recB RecBCD enzyme subunit RecB in Mycolicibacterium smegmatis

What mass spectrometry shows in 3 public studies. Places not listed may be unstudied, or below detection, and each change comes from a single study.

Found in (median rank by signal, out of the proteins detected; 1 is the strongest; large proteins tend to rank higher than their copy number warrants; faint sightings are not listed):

cultured cells [no. 2100 of 3600 (3 studies, 420 to 2400)]

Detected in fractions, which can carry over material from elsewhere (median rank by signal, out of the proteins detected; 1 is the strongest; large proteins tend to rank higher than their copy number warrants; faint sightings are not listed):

cultured cells, ribosomes [no. 470 of 3100 (1 study)]

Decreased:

ΔaltRP deletion vs ΔaltRP complemented with the altRP operon, zinc-limited, in cell lysates of Mycolicibacterium smegmatis mc2155 cultured in Sauton's medium without zinc supplementation: 2.1x (n=5)